Title: LPU83_2367 – Hydroxyacylglutathione hydrolase in Rhizobium favelukesii [W6RB17]

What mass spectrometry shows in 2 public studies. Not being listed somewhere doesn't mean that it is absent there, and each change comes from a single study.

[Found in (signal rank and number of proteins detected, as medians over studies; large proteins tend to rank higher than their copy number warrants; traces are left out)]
• cultured cells | no. 750 of 3300 (1 study)

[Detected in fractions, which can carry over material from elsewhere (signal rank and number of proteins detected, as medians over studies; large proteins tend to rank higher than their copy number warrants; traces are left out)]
• cultured cells, culture medium | no. 86 of 1000 (1 study)
• cultured cells, cytosol | no. 220 of 1800 (1 study)